Mesocricetus auratus Tuba4a (Tubulin alpha chain) [A0A1U7Q653]

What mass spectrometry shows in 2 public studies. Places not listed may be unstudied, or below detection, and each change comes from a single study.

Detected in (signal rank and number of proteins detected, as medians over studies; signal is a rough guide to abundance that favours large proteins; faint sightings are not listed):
* inferior colliculus  #1 of 5000 (1 study)
* BHK-21 cells  #450 of 7000 (1 study)

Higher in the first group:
* hamster BHK-21 fibroblast cells | 4 °C cold exposure vs 37 °C | 1.3x (n=4)